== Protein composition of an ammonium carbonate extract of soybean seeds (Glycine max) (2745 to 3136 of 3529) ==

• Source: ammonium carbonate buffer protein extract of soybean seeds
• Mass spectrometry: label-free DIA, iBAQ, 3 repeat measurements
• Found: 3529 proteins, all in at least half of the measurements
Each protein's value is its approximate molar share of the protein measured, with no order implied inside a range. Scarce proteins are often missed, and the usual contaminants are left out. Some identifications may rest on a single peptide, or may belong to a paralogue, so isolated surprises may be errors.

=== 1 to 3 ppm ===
Argonaute 4 (A0A0R0E752); ATP-dependent Clp protease proteolytic subunit (A0A0R0EAT4); Longin domain-containing protein (A0A0R0EHM0); Uncharacterized protein (A0A0R0EJ71); Metallo-beta-lactamase domain-containing protein (A0A0R0ELP8); NADH-cytochrome b5 reductase (A0A0R0EM30); HMA domain-containing protein (A0A0R0ESZ7); Caleosin (A0A0R0F101); soluble epoxide hydrolase (A0A0R0F394); Ribulose bisphosphate carboxylase/oxygenase activase, chloroplastic (A0A0R0F761); 5'-nucleotidase (A0A0R0FJ88); C3H1-type domain-containing protein (A0A0R0FST1); Splicing factor 3A subunit 1 (A0A0R0GC27); YbaK/aminoacyl-tRNA synthetase-associated domain-containing protein (A0A0R0GDE6); Exocyst complex component Sec3 coiled-coil domain-containing protein (A0A0R0GJ85); NAD(P)H dehydrogenase (quinone) (A0A0R0H7E5); EF-hand domain-containing protein (A0A0R0HVB7); Uncharacterized protein (A0A0R0HVN7); Exocyst component Exo84 C-terminal domain-containing protein (A0A0R0IQT8); Methyltransferase type 11 domain-containing protein (A0A0R0IQZ2); Ubiquitin carboxyl-terminal hydrolase (A0A0R0IY29); C2H2-type domain-containing protein (A0A0R0JNL5); (S)-2-hydroxy-acid oxidase (A0A0R0JVA6); THIF-type NAD/FAD binding fold domain-containing protein (A0A0R0JYQ5); glucan endo-1,3-beta-D-glucosidase (A0A0R0K069); VPS9 domain-containing protein (A0A0R0KHN4); Carbohydrate kinase PfkB domain-containing protein (A0A0R0KL40); Accelerated cell death 11 (A0A0R4J580); TOG domain-containing protein (A0A368UH41).
CETS1 (A4ZFE0); AIR12 (AIR12); Delta-1-pyrroline-5-carboxylate synthase (ALDH18B4); arginine--tRNA ligase (B6ETP1); Cryptochrome 1 (B8K2A4); Uncharacterized protein (C6SVW8); Protein RER1 (C6SWC6); Proteasome subunit beta (C6SY64); U6 snRNA-associated Sm-like protein LSm1 (C6SZ12); Uncharacterized protein (C6THB9); NAD(P)-binding domain-containing protein (C6TJN4); Cytochrome c oxidase subunit 2, mitochondrial (COX2); allene-oxide cyclase (F6KBT1); Cell division control protein 2 homolog (F8SMC5); Hypersensitive induced reaction protein 1 (G8FVT3); Class II Histidinyl-tRNA synthetase (HisRS)-like catalytic core domain-containing protein (GLYMA_03G114400); galactinol--sucrose galactosyltransferase (GLYMA_03G137900); TOG domain-containing protein (GLYMA_05G156900); AAA+ ATPase domain-containing protein (GLYMA_05G212900); Peptidase A1 domain-containing protein (GLYMA_06G093600); Tr-type G domain-containing protein (GLYMA_08G051200); Caffeoyl-CoA O-methyltransferase (GLYMA_08G103900); ATP synthase subunit beta, mitochondrial (GLYMA_13G078600); xanthine dehydrogenase (GLYMA_15G034000); V-type proton ATPase subunit H (GLYMA_16G142600); Uncharacterized protein (GLYMA_17G109500); Uncharacterized protein (GLYMA_19G030800); Uncharacterized protein (GLYMA_20G171000); Malate dehydrogenase (GLYMA_20G192200).
ribose-phosphate diphosphokinase (I1J550); Uncharacterized protein (I1JAJ4); BolA-like protein (I1JB41); CTP synthase (I1JBI0); PX domain-containing protein (I1JID1); C2 domain-containing protein (I1JNI2); TOG domain-containing protein (I1JPB4); RRM domain-containing protein (I1JS33); ENTH domain-containing protein (I1JUC2); NAD(P)H dehydrogenase (quinone) (I1JWG8); Elongator complex protein 3 (I1JXG5); RRM domain-containing protein (I1JYJ4); Exportin-1/Importin-beta-like domain-containing protein (I1JZU5); ENTH domain-containing protein (I1K3D9); Malic enzyme (I1K5Y5); BRISC and BRCA1-A complex member 1 (I1K8B9); 4-coumarate--CoA ligase-like 9 (I1KC54); dynamin GTPase (I1KNS5); ATP-dependent 6-phosphofructokinase (I1KX93); Pyridoxal phosphate homeostasis protein (I1KYB1); t-SNARE coiled-coil homology domain-containing protein (I1KYD6); 40S ribosomal protein S8 (I1KYF8); Splicing factor 3B subunit 4 (I1KZQ2); Large ribosomal subunit protein uL4m (I1KZW0); Sec16 Sec23-binding domain-containing protein (I1L5K0); Biotin carboxyl carrier protein of acetyl-CoA carboxylase (I1L691); CBS domain-containing protein (I1L6B9); NADP-dependent oxidoreductase domain-containing protein (I1LBL0); Exocyst complex component Sec8 (I1LCX3).
NADP-dependent oxidoreductase domain-containing protein (I1LE01); Cyclase (I1LEK6); Tetratricopeptide SHNi-TPR domain-containing protein (I1LHJ6); Ycf54-like protein (I1LM02); CRAL-TRIO domain-containing protein (I1LNP2); Histone-binding protein RBBP4-like N-terminal domain-containing protein (I1LPT2); peptidylprolyl isomerase (I1LTT0); tryptophan synthase (I1LWZ0); protein-serine/threonine phosphatase (I1LX67); Probable bifunctional methylthioribulose-1-phosphate dehydratase/enolase-phosphatase E1 (I1M368); Uncharacterized protein (I1M4S7); Phytocyanin domain-containing protein (I1M987); Tubulin beta chain (I1MC39); Fibronectin type III-like domain-containing protein (I1MGH2); diaminopimelate decarboxylase (I1NA94); Cytidyltransferase-like domain-containing protein (I1NFP1); RRM domain-containing protein (K7KEB2); Aconitate hydratase (K7KYB1); Ubiquitin-like domain-containing protein (K7MP42); Uncharacterized protein (LOC100137078); G10 protein (LOC100305597); NADH dehydrogenase [ubiquinone] 1 beta subcomplex subunit 7 (LOC100306450); Calcineurin-like phosphoesterase (LOC100499649); Acetyl-CoA C-acetyltransferase (LOC100500596); J domain-containing protein (LOC100775897); Oleosin (LOC100776469); Uncharacterized protein (LOC100776683); Aspartyl aminopeptidase (LOC100776903); Thaumatin-like protein (LOC100777800).
Acetyltransferase component of pyruvate dehydrogenase complex (LOC100778218); Uncharacterized protein (LOC100778289); Uncharacterized protein (LOC100778754); Coatomer subunit delta (LOC100778815); Polyadenylate-binding protein (LOC100780329); 2-oxoglutarate-dependent dioxygenase DAO (LOC100783059); Polyadenylate-binding protein (LOC100783163); Vesicle tethering protein Uso1/P115-like head domain-containing protein (LOC100785792); Amidase domain-containing protein (LOC100786059); non-reducing end alpha-L-arabinofuranosidase (LOC100787734); Uncharacterized protein (LOC100788421); Insulin-degrading enzyme-like 1, peroxisomal (LOC100788622); Dolichyl-diphosphooligosaccharide--protein glycosyltransferase subunit 3B (LOC100789480); RNA helicase (LOC100790090); Protein farnesyltransferase/geranylgeranyltransferase type-1 subunit alpha (LOC100790130); Uncharacterized protein (LOC100790553); Nitroreductase domain-containing protein (LOC100791269); glycerophosphodiester phosphodiesterase (LOC100792750); Stress-response A/B barrel domain-containing protein (LOC100795145); Transmembrane protein 214-A (LOC100795617); ATP citrate synthase (LOC100795745); Dirigent protein (LOC100796078); Reticulon-like protein (LOC100796111); FAD-binding PCMH-type domain-containing protein (LOC100796809); PROP1-like PPR domain-containing protein (LOC100799053); Nicotinate phosphoribosyltransferase (LOC100799223); RanBP2-type domain-containing protein (LOC100799240); Glycosyltransferase (LOC100801303); Uncharacterized protein (LOC100801580).
Uncharacterized protein (LOC100802040); Pyruvate kinase (LOC100802271); Syndetin C-terminal domain-containing protein (LOC100803274); Aspartic proteinase Asp1 (LOC100803640); Ubiquitin-like domain-containing protein (LOC100804846); Uncharacterized protein (LOC100804855); AAA+ ATPase domain-containing protein (LOC100805231); Phospholipase A-2-activating protein (LOC100805404); C3H1-type domain-containing protein (LOC100806617); AP-4 complex subunit epsilon (LOC100806914); Glycosyltransferase (LOC100807224); Importin N-terminal domain-containing protein (LOC100807264); Geranylgeranyl transferase type-2 subunit alpha (LOC100807900); Oxysterol-binding protein (LOC100810228); peptidylprolyl isomerase (LOC100810243); Enoyl-[acyl-carrier-protein] reductase (LOC100810475); Protein TIC 22-like, chloroplastic (LOC100811136); E1 ubiquitin-activating enzyme (LOC100811391); peptidylprolyl isomerase (LOC100812632); non-specific serine/threonine protein kinase (LOC100812843); 3-hydroxyisobutyryl-CoA hydrolase (LOC100813160); Methionine aminopeptidase (LOC100813779); RING-type domain-containing protein (LOC100813844); Protein transport protein SEC23 (LOC100813940); TatD related DNase (LOC100814321); Tubulin-specific chaperone D C-terminal domain-containing protein (LOC100814866); NADP-dependent oxidoreductase domain-containing protein (LOC100817823); Mitochondrial glycoprotein (LOC100818815); PCI domain-containing protein (LOC100819526).
Cullin-1 (LOC100819650); Uncharacterized protein (LOC100819892); Spermidine hydroxycinnamoyl transferase (LOC102663900).

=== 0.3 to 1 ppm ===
AP complex subunit sigma (A0A0R0E881); Intron-binding protein aquarius (A0A0R0EFZ7); Pre-mRNA-processing protein 40A (A0A0R0ELA7); Carboxypeptidase (A0A0R0EV01); Nicastrin (A0A0R0EVX5); Uncharacterized protein (A0A0R0F5Y7); RRM domain-containing protein (A0A0R0F7T3); Conserved oligomeric Golgi complex subunit 2 (A0A0R0FCE0); phenylalanine--tRNA ligase (A0A0R0FGB9); GPN-loop GTPase (A0A0R0FJ86); Snakin-2 (A0A0R0FKI8); histidinol-phosphate transaminase (A0A0R0FR69); ENTH domain-containing protein (A0A0R0FRF9); Clu domain-containing protein (A0A0R0FWS9); Ribokinase (A0A0R0G601); Clp R domain-containing protein (A0A0R0GIY4); acid phosphatase (A0A0R0H2T3); Serine/threonine-protein phosphatase (A0A0R0H385); MIT domain-containing protein (A0A0R0H530); Purple acid phosphatase (A0A0R0HD25).
Glycosyltransferase (A0A0R0HRL5); Pro-apoptotic serine protease NMA111 (A0A0R0HTR5); FAD-binding PCMH-type domain-containing protein (A0A0R0HZX6); methionine--tRNA ligase (A0A0R0I0P7); Lon protease homolog, mitochondrial (A0A0R0I4P8); Exocyst complex component SEC5 (A0A0R0I7G2); Nudix hydrolase domain-containing protein (A0A0R0IA81); PHD finger protein ALFIN-LIKE (A0A0R0IAG3); Cell wall hydroxyproline-rich glycoprotein (A0A0R0IHR9); H(+)-exporting diphosphatase (A0A0R0IQF0); Actin-related protein 4 (A0A0R0J8G0); Ras-related protein RABA1f (A0A0R0JBP2); RCC1-like domain-containing protein (A0A0R0JGZ8); RNA helicase (A0A0R0JRF7); Nuclear pore complex protein NUP205 (A0A0R0JRL1); Uncharacterized protein (A0A0R0KFI6); NAD-dependent epimerase/dehydratase domain-containing protein (A0A0R0LDW8); Serine hydroxymethyltransferase (A0A0R4J2Q8); non-specific serine/threonine protein kinase (A0A0R4J2R6); mitogen-activated protein kinase kinase (A0A0R4J4Q5).
Uncharacterized protein (A0A0R4J5Y4); non-specific serine/threonine protein kinase (A0A0R4J632); glutamate synthase (ferredoxin) (A0A368UIE4); Asparagine synthetase [glutamine-hydrolyzing] (AS1); Peroxisomal fatty acid beta-oxidation multifunctional protein (B0M199); ADF-H domain-containing protein (C6SX74); Glutaredoxin domain-containing protein (C6SXY3); Phosducin domain-containing protein (C6T5B0); Peptidyl-prolyl cis-trans isomerase (C6T7D2); Arf-GAP domain-containing protein (C6T8G3); Dolichyl-diphosphooligosaccharide--protein glycosyltransferase 48 kDa subunit (C6TBS0); choline-phosphate cytidylyltransferase (C6TDP0); RRM domain-containing protein (C6TN69); ATP-dependent Clp protease proteolytic subunit (clpP); Cytochrome P450 97B2, chloroplastic (CYP97B2); DsRNA-binding protein Drb2a (DRB2A); Sieve element occlusion a (E2FKH2); Importin N-terminal domain-containing protein (GLYMA_02G128900); pyruvate kinase (GLYMA_02G165300); Uncharacterized protein (GLYMA_04G078500).
Sugar phosphate transporter domain-containing protein (GLYMA_07G258600); PH domain-containing protein (GLYMA_11G039900); NAD-dependent epimerase/dehydratase domain-containing protein (GLYMA_12G084100); Stress up-regulated Nod 19 protein (GLYMA_15G131400); Pyruvate kinase (GLYMA_16G152300); histone deacetylase (HDA6); MINDY deubiquitinase domain-containing protein (I1JA20); AMP-dependent synthetase/ligase domain-containing protein (I1JCB2); NAB domain-containing protein (I1JHM3); Argonaute 4 (I1JIR2); histidine--tRNA ligase (I1JPP8); Peptidase A1 domain-containing protein (I1JQ75); Glucose-6-phosphate 1-dehydrogenase (I1JR33); Vacuolar protein sorting-associated protein 52 A (I1JRT9); Tyrosine-protein kinase ephrin type A/B receptor-like domain-containing protein (I1JUZ1); Methyltransferase type 11 domain-containing protein (I1JZG1); AAA+ ATPase domain-containing protein (I1K0C4); WD40 repeat-containing protein SMU1 (I1K4C0); H15 domain-containing protein (I1K5C7); Nucleoporin Nup133/Nup155-like N-terminal domain-containing protein (I1K5K5).
Xaa-Pro dipeptidase (I1K635); Uncharacterized protein (I1K811); HECT-type E3 ubiquitin transferase (I1KMM0); DUF3700 domain-containing protein (I1KN97); Geranylgeranyl pyrophosphate synthase (I1KRQ8); Phosphatidylserine decarboxylase proenzyme 2 (I1KUF4); Alpha-amylase/subtilisin inhibitor (I1KW53); CRAL-TRIO domain-containing protein (I1KWA0); Prohibitin (I1L437); Mesoderm development candidate 2 (I1L6I9); 4-hydroxy-tetrahydrodipicolinate synthase (I1L6T8); PH domain-containing protein (I1LBX9); Vesicle-associated membrane protein 727 (I1LF04); Rab-GAP TBC domain-containing protein (I1LFH6); Uncharacterized protein (I1LIY3); E3 UFM1-protein ligase 1 homolog (I1LK85); Cytochrome b5 heme-binding domain-containing protein (I1LNX3); CYTH domain-containing protein (I1LZU4); RRM domain-containing protein (I1M508); Nuclear pore protein (I1M5S3).
Nudix hydrolase domain-containing protein (I1M666); WPP domain-containing protein (I1M8R6); Cytosolic Fe-S cluster assembly factor NBP35 (I1M926); Replication protein A C-terminal domain-containing protein (I1M9R5); HECT-type E3 ubiquitin transferase (I1MB15); DUF7894 domain-containing protein (I1MHU8); Phosphoribosylglycinamide formyltransferase, chloroplastic (I1MKX7); Protein TPLATE (I1MLL7); Pectin acetylesterase (I1MMH5); UBX domain-containing protein (I1MMM9); Uncharacterized protein (I1MPF6); Formate dehydrogenase, mitochondrial (I1N5R9); Plasma membrane ATPase (I1N620); Translocase of chloroplast (I1N8J5); Uncharacterized protein (I1N9B7); THO1-MOS11 C-terminal domain-containing protein (I1NA37); Uncharacterized protein (I1NAA6); RNA helicase (K7K8W7); Tyrosine--tRNA ligase (K7KAB4); Histone H2A/H2B/H3 domain-containing protein (K7KGQ0).
Folylpolyglutamate synthase (K7M5A2); Granule-bound starch synthase 1, chloroplastic/amyloplastic (LOC100037476); Uncharacterized protein (LOC100306306); Profilin (LOC100499717); PROP1-like PPR domain-containing protein (LOC100500196); F-box domain-containing protein (LOC100775877); protein-serine/threonine phosphatase (LOC100776867); Galactose-1-phosphate uridyl transferase N-terminal domain-containing protein (LOC100777342); methylcrotonoyl-CoA carboxylase (LOC100777651); Translation initiation factor eIF2B subunit beta (LOC100778545); Probable cytosolic iron-sulfur protein assembly protein CIAO1 homolog (LOC100778826); Fe-S metabolism associated domain-containing protein (LOC100779254); STI1 domain-containing protein (LOC100780296); Glycosyl hydrolase family 13 catalytic domain-containing protein (LOC100780405); Acyl-coenzyme A oxidase (LOC100780811); ribose-5-phosphate isomerase (LOC100781866); proline--tRNA ligase (LOC100782067); MalT-like TPR region domain-containing protein (LOC100782211); signal-recognition-particle GTPase (LOC100782581); HECT-type E3 ubiquitin transferase (LOC100783336).
Leucine-rich repeat protein (LOC100783399); Acyl-activating enzyme 5, peroxisomal (LOC100783736); Endoplasmic reticulum transmembrane protein (LOC100785159); Cellulose synthase-like protein E1 (LOC100785532); DML1/Misato tubulin domain-containing protein (LOC100786239); Cullin-1 (LOC100786561); Uncharacterized protein (LOC100787285); Calcium-transporting ATPase (LOC100787728); alpha-amylase (LOC100788193); Conserved oligomeric Golgi complex subunit 8 (LOC100788776); Beta-catenin-like protein 1 N-terminal domain-containing protein (LOC100788964); arginase (LOC100789799); tRNA (guanine(10)-N(2))-methyltransferase (LOC100790476); Hcy-binding domain-containing protein (LOC100790567); DUF7815 domain-containing protein (LOC100790656); 40S ribosomal protein S18 (LOC100791227); glutamate--tRNA ligase (LOC100791298); Large ribosomal subunit protein uL10c (LOC100791748); Stress up-regulated Nod 19 protein (LOC100791925); IBB domain-containing protein (LOC100792804).
Endoglucanase (LOC100794019); Importin N-terminal domain-containing protein (LOC100795105); Proteasome subunit alpha type (LOC100795748); Proteasome-associated protein ECM29 homolog (LOC100795917); W2 domain-containing protein (LOC100796346); glucan endo-1,3-beta-D-glucosidase (LOC100796721); Nardilysin-like (LOC100797049); Indole-3-acetic acid-amido synthetase GH3.6 (LOC100797120); Uncharacterized protein (LOC100797539); Uncharacterized protein (LOC100797752); CBM20 domain-containing protein (LOC100798990); UDP-glucose 6-dehydrogenase (LOC100799142); Acyl-coenzyme A oxidase (LOC100799226); Heat shock factor binding protein (LOC100800401); Uncharacterized protein (LOC100800849); MHD domain-containing protein (LOC100800985); Sigma 54 modulation/S30EA ribosomal protein C-terminal domain-containing protein (LOC100803327); D-lactate dehydrogenase (cytochrome) (LOC100803612); EGF-like domain-containing protein (LOC100803958); Pentacotripeptide-repeat region of PRORP domain-containing protein (LOC100804069).
DUF642 domain-containing protein (LOC100804119); Acetyl-CoA C-acetyltransferase (LOC100804647); Leucine rich repeat protein (LOC100804739); sulfate adenylyltransferase (LOC100805275); PROP1-like PPR domain-containing protein (LOC100805354); Photosystem II stability/assembly factor (LOC100805606); SRP54-type proteins GTP-binding domain-containing protein (LOC100805636); Serpin domain-containing protein (LOC100806180); ABC transporter domain-containing protein (LOC100806226); Cullin-associated NEDD8-dissociated protein 1 (LOC100806720); SAP domain-containing protein (LOC100807191); Electron transfer flavoprotein-ubiquinone oxidoreductase (LOC100807623); 3-isopropylmalate dehydratase (LOC100809737); Protein TIC110, chloroplastic (LOC100810630); fumarate hydratase (LOC100810850); Maternal effect embryo arrest 59 (LOC100811254); cysteine--tRNA ligase (LOC100812332); rhamnogalacturonan endolyase (LOC100814185); RRM domain-containing protein (LOC100814743); Uncharacterized protein (LOC100814754).
Zinc finger ZPR1-type domain-containing protein (LOC100814878); Peroxidase (LOC100817030); Coatomer subunit beta' (LOC100818132); phosphomevalonate kinase (LOC100818443); alpha,alpha-trehalose-phosphate synthase (UDP-forming) (LOC100818822); Peptidase A1 domain-containing protein (LOC100818868); Dynamin-related protein 5A (LOC100819043); ATP-grasp domain-containing protein (LOC100819595); Phosphatase PP2A regulatory subunit A/Splicing factor 3B subunit 1-like HEAT repeat domain-containing protein (LOC100819623); Peptidase A1 domain-containing protein (LOC100819698); N-acetyltransferase domain-containing protein (LOC100820094); Vinorine synthase-like (LOC102670206); Lipoxygenase (LOX10); Uricase-2 isozyme 2 (O04104); Mitochondrial phosphate transporter (O80412).